== Chaetomium thermophilum CTHT_0028090 Putative nucleosome assembly protein ==

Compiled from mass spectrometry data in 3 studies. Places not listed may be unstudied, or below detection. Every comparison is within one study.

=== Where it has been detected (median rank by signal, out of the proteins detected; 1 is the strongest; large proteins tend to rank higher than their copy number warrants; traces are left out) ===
* cultured cells; no. 160 of 5000 (1 study)
* mycelium; no. 390 of 3700 (1 study)

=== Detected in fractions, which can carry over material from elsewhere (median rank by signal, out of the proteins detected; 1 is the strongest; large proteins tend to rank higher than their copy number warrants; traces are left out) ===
* cultured cells, high-molecular-weight SEC fractions; no. 4 of 3000 (1 study)